# RNA polymerase I co-immunoprecipitation from nucleoli of human HCT116 colon cancer cells versus IgG control

Nucleoli were purified from the human colorectal carcinoma line HCT116. An antibody against an RNA polymerase I subunit was used to pull the enzyme and its associated proteins out of the nucleolar extract, and normal IgG served as the background control. RNA polymerase I transcribes the ribosomal RNA genes in the nucleolus, the first and main regulated step of ribosome biogenesis, and it works with many auxiliary factors for promoter recognition, initiation, elongation and termination.

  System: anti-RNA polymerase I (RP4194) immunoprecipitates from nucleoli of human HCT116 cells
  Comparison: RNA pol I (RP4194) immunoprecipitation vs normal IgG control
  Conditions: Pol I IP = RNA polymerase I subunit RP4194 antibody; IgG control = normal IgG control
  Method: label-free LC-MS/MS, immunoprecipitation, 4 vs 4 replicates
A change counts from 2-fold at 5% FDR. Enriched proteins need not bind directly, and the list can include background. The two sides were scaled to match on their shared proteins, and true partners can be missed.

Of 66 proteins compared, 18 were enriched.

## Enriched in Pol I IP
Gene	Protein name	Fold	Same direction in
POLR1A	DNA-directed RNA polymerase I subunit RPA1	270x	4/4
POLR2H	DNA-directed RNA polymerases I, II, and III subunit RPABC3	130x	4/4
POLR2E	DNA-directed RNA polymerases I, II, and III subunit RPABC1	86x	4/4
POLR1C	DNA-directed RNA polymerases I and III subunit RPAC1	36x	4/4

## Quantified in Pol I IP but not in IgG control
Gene	Description	Replicates detected
POLR1B	DNA-directed RNA polymerase I subunit RPA2	4/4
POLR1D	DNA-directed RNA polymerases I and III subunit RPAC2	4/4
POLR1E	DNA-directed RNA polymerase I subunit RPA49	4/4
POLR1G	DNA-directed RNA polymerase I subunit RPA34	4/4
TCOF1	Treacle protein	4/4
PRKDC	DNA-dependent protein kinase catalytic subunit	4/4
TBL3	Transducin beta-like protein 3	4/4
NONO	Non-POU domain-containing octamer-binding protein	4/4
UTP6	U3 small nucleolar RNA-associated protein 6 homolog	4/4
DKC1	H/ACA ribonucleoprotein complex subunit DKC1	4/4
EIF4A3	Eukaryotic initiation factor 4A-III	4/4
SLC25A3	Solute carrier family 25 member 3	4/4
RFC5	Replication factor C subunit 5	4/4
RBMX/RBMXL1	RNA-binding motif protein, X chromosome	4/4

The most enriched proteins are RNA polymerase I's own subunits: the large subunits RPA1 and RPA2, the RPA49 and RPA34 subunits, and subunits it shares with polymerase III or with polymerases II and III. Treacle (TCOF1), a known partner of the polymerase I machinery, co-purifies, as do early pre-rRNA processing factors such as UTP6, TBL3 and DKC1. These are consistent with transcription being coupled to rRNA processing. Because the pull-down used a whole nucleolar extract, some partners may be bound indirectly, for example through RNA.